## veli (Protein lin-7 homolog), Drosophila melanogaster [Q9VBY7]

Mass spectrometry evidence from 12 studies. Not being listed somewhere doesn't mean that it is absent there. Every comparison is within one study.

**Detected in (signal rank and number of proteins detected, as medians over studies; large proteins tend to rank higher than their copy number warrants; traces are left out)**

  head — rank 640 of 5300 (3 studies, 300 to 690)
  whole body — rank 1300 of 4900 (2 studies, 840 to 1700)
  larva — rank 1700 of 5100 (2 studies, 1300 to 2000)
  prepupa — rank 2000 of 6900 (1 study)
  testis — rank 2700 of 5700 (1 study)
  S2R+ cells — rank 2900 of 4200 (1 study)

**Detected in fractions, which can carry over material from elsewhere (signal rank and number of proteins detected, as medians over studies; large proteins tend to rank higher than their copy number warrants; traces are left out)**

  brain, mitochondria — rank 170 of 2000 (1 study)

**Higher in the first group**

  P. entomophila infection (6 h) vs uninfected — dissected guts of adult male Drosophila melanogaster — 1.6× (n=5)
  P. entomophila infection (16 h) vs uninfected — dissected guts of adult male Drosophila melanogaster — 1.6× (n=5)
  salm knockdown vs wild type — indirect flight muscles of adult Drosophila melanogaster — 6.6× (n=2)

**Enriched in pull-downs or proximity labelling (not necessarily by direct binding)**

  anti-BRP immunoprecipitation vs IgG control — immunoprecipitates from synaptosome preparations of adult Drosophila melanogaster heads — 27× (n=4)

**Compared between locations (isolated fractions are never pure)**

  jump muscle vs flight muscle — Drosophila melanogaster — 10× higher (n=2)